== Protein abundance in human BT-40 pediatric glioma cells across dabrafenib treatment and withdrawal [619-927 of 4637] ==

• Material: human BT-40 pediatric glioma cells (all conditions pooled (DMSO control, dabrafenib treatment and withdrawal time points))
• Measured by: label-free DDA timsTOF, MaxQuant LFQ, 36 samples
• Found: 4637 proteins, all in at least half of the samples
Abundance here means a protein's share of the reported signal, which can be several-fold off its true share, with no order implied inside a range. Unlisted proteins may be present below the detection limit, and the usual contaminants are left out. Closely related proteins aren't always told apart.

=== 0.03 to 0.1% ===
ABHD14B [Q96IU4]; ABR [Q12979]; ACAT2 [Q9BWD1]; ACIN1 [Q9UKV3]; ACO2 [Q99798]; ADH5 [P11766]; ADSS2 [P30520]; AIMP2 [Q13155]; ALCAM [Q13740]; ALDH9A1 [P49189]; ALYREF [Q86V81]; ANP32A [P39687]; ANXA7 [P20073]; AP2B1 [P63010]; ARPC2 [O15144]; ATP1A1 [P05023]; ATP6V1E1 [P36543]; BOLA2 [Q9H3K6]; CAD [P27708]; CAMK2D [Q13557].
CD9 [P21926]; CLIC4 [Q9Y696]; CNN2 [Q99439]; CNN3 [Q15417]; COA7 [Q96BR5]; COL6A3 [P12111]; COPA [P53621]; COPE [O14579]; COPG1 [Q9Y678]; CORO1C [Q9ULV4]; COX5B [P10606]; CSE1L [P55060]; CYB5R3 [P00387]; CYC1 [P08574]; DDX1 [Q92499]; DPP3 [Q9NY33]; DYNLRB1 [Q9NP97]; EFTUD2 [Q15029]; EHD1 [Q9H4M9]; EIF1 [P41567].
EIF1AX [P47813]; EIF3C/EIF3CL [Q99613]; EIF3M [Q7L2H7]; EIF5 [P55010]; EIF5B [O60841]; ERP29 [P30040]; ESD [P10768]; ESYT1 [Q9BSJ8]; ETFA [P13804]; FAM162A [Q96A26]; FARSB [Q9NSD9]; FBN1 [P35555]; G3BP1 [Q13283]; GDI1 [P31150]; GNAI2 [P04899]; GNB2 [P62879]; GRHPR [Q9UBQ7]; HARS1 [P12081]; HIBADH [P31937]; HMGA1 [P17096].
HMGN2 [P05204]; HNRNPH3 [P31942]; HNRNPUL1 [Q9BUJ2]; HNRNPUL2 [Q1KMD3]; HP1BP3 [Q5SSJ5]; IGF2R [P11717]; ILK [Q13418]; IPO7 [O95373]; KIF5B [P33176]; LSM2 [Q9Y333]; LSM4 [Q9Y4Z0]; MAP2K1 [Q02750]; MARS1 [P56192]; METAP1 [P53582]; MTCL1 [Q9Y4B5]; NAA10 [P41227]; NCLN [Q969V3]; NDUFA8 [P51970]; NDUFB10 [O96000]; NHP2 [Q9NX24].
NIT2 [Q9NQR4]; NSFL1C [Q9UNZ2]; NUDT5 [Q9UKK9]; OAS3 [Q9Y6K5]; OLA1 [Q9NTK5]; P3H1 [Q32P28]; P4HA2 [O15460]; PABPC4 [Q13310]; PARVA [Q9NVD7]; PDCD4 [Q53EL6]; PDCD5 [O14737]; PHPT1 [Q9NRX4]; PLOD1 [Q02809]; PML [P29590]; POFUT1 [Q9H488]; PPA2 [Q9H2U2]; PPP1CB [P62140]; PPP1R18 [Q6NYC8]; PPP2CA [P67775]; PRPF19 [Q9UMS4].
PRPS2 [P11908]; PRRX1 [P54821]; PSMA4 [P25789]; PSMB2 [P49721]; PSMC4 [P43686]; PTPN12 [Q05209]; PUF60 [Q9UHX1]; PXN [P49023]; RAB10 [P61026]; RAB14 [P61106]; RAB2A [P61019]; RANBP1 [P43487]; RBM4 [Q9BWF3]; RCC1 [P18754]; RCN1 [Q15293]; RCN2 [Q14257]; RPL11 [P62913]; RPL32 [P62910]; RPL34 [P49207]; RPL35 [P42766].
RPN2 [P04844]; RPS27L [Q71UM5]; RRAS [P10301]; RTCB [Q9Y3I0]; S100A6 [P06703]; SAR1A [Q9NR31]; SEC11A [P67812]; SF3B2 [Q13435]; SHMT2 [P34897]; SLC16A1 [P53985]; SNX6 [Q9UNH7]; SNX9 [Q9Y5X1]; SPEN [Q96T58]; SRI [P30626]; SRM [P19623]; SUGT1 [Q9Y2Z0]; SWAP70 [Q9UH65]; TAF15 [Q92804]; TARS1 [P26639]; TFAM [Q00059].
TFRC [P02786]; THRAP3 [Q9Y2W1]; TM9SF3 [Q9HD45]; TMEM43 [Q9BTV4]; TMX1 [Q9H3N1]; TOMM22 [Q9NS69]; TRIP6 [Q15654]; TRMT112 [Q9UI30]; U2AF1 [Q01081]; UBAP2L [Q14157]; UBE2V2 [Q15819]; UBXN1 [Q04323]; UGDH [O60701]; UGGT1 [Q9NYU2]; UGP2 [Q16851]; UQCRFS1 [P47985]; VDAC2 [P45880]; XPO1 [O14980]; YWHAH [Q04917].

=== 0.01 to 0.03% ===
ACADVL [P49748]; ACOT13 [Q9NPJ3]; ACTC1/ACTA1 [P68032]; ACTL6A [O96019]; AHSA1 [O95433]; AIMP1 [Q12904]; ALDH7A1 [P49419]; AP3D1 [O14617]; APLP2 [Q06481]; ARF6 [P62330]; BCLAF1 [Q9NYF8]; BUB3 [O43684].
CBS [P35520]; CCN1 [O00622]; CD40 [P25942]; CFL2 [Q9Y281]; CHCHD3 [Q9NX63]; CNBP [P62633]; COL18A1 [P39060]; COPB2 [P35606]; DBNL [Q9UJU6]; DCTN1 [Q14203]; DCTN3 [O75935]; DDAH2 [O95865].
DDX21 [Q9NR30]; DDX6 [P26196]; DEK [P35659]; DHX15 [O43143]; DKC1 [O60832]; DNAJA1 [P31689]; DYNLL1 [P63167]; ECHS1 [P30084]; EEA1 [Q15075]; EHD4 [Q9H223]; EIF2S1 [P05198]; EIF3D [O15371].
EIF3J [O75822]; EIF4G2 [P78344]; EMD [P50402]; EPHA2 [P29317]; ERGIC1 [Q969X5]; FAF2 [Q96CS3]; FAM114A1 [Q8IWE2]; FDXR [P22570]; FERMT1 [Q9BQL6]; FKBP7 [Q9Y680]; FKBP9 [O95302]; G3BP2 [Q9UN86].
G6PD [P11413]; GBE1 [Q04446]; GLG1 [Q92896]; GNPNAT1 [Q96EK6]; GSTK1 [Q9Y2Q3]; GSTM2 [P28161]; HADH [Q16836]; IDH2 [P48735]; IDH3A [P50213]; IFI16 [Q16666]; IFIT3 [O14879]; KTN1 [Q86UP2].
LARS1 [Q9P2J5]; LIMS1 [P48059]; LMAN2 [Q12907]; LONP1 [P36776]; LPP [Q93052]; LRRFIP1 [Q32MZ4]; MAGOHB/MAGOH [Q96A72]; MAP2K2 [P36507]; MMP14 [P50281]; MT-CO2 [P00403]; MYH10 [P35580]; NDUFA5 [Q16718].
NDUFB9 [Q9Y6M9]; NDUFS6 [O75380]; NOP56 [O00567]; NPTN [Q9Y639]; NRP2 [O60462]; NUCB2 [P80303]; NUDC [Q9Y266]; OTUB1 [Q96FW1]; PAFAH1B1 [P43034]; PCNP [Q8WW12]; PDCD6 [O75340]; PDHB [P11177].
PDLIM7 [Q9NR12]; PHB2 [Q99623]; PICALM [Q13492]; PITRM1 [Q5JRX3]; PPP2R2A [P63151]; PRPF8 [Q6P2Q9]; PSMA2 [P25787]; PSMA5 [P28066]; PSMB4 [P28070]; PSMC2 [P35998]; PSMD10 [O75832]; PSMD13 [Q9UNM6].
PSMD14 [O00487]; PYGL [P06737]; RAB5C [P51148]; RALY [Q9UKM9]; RANBP2 [P49792]; RAP1B/RAP1BL [P61224]; RAP2B [P61225]; RCC2 [Q9P258]; RECQL [P46063]; RER1 [O15258]; RPL37A [P61513]; RPS25 [P62851].
RTN1 [Q16799]; RTN3 [O95197]; SDC1 [P18827]; SEC23A [Q15436]; SF1 [Q15637]; SF3A2 [Q15428]; SF3B1 [O75533]; SF3B3 [Q15393]; SF3B5 [Q9BWJ5]; SFXN1 [Q9H9B4]; SMAP [O00193]; SMNDC1 [O75940].
SMS [P52788]; SOD2 [P04179]; SORBS2 [O94875]; SPCS1 [Q9Y6A9]; SRRT [Q9BXP5]; SRSF10 [O75494]; SSRP1 [Q08945]; STK4 [Q13043]; STOML2 [Q9UJZ1]; TAPBP [O15533]; TECR [Q9NZ01]; TERF2IP [Q9NYB0].
THUMPD1 [Q9NXG2]; TIMM44 [O43615]; TIMM9 [Q9Y5J7]; TM9SF2 [Q99805]; TMEM205 [Q6UW68]; TNKS1BP1 [Q9C0C2]; TSN [Q15631]; TUBB3 [Q13509]; TXNL1 [O43396]; TXNRD1 [Q16881]; UBE2I [P63279]; UBTF [P17480].
UROD [P06132]; USO1 [O60763]; VAPB [O95292]; VASP [P50552]; VDAC3 [Q9Y277]; YBX3 [P16989].